## Plasmodium falciparum PF3D7_0720900 Tetratricopeptide repeat protein, putative

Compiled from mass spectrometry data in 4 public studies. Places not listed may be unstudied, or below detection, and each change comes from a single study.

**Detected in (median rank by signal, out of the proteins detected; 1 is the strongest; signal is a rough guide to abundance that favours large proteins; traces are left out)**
stage V gametocytes: no. 1000 of 2300 (1 study)
cultured cells: no. 2000 of 3800 (2 studies, 1700 to 2300)
asexual blood stage (Plasmodium falciparum with Homo sapiens): no. 3800 of 5900 (1 study)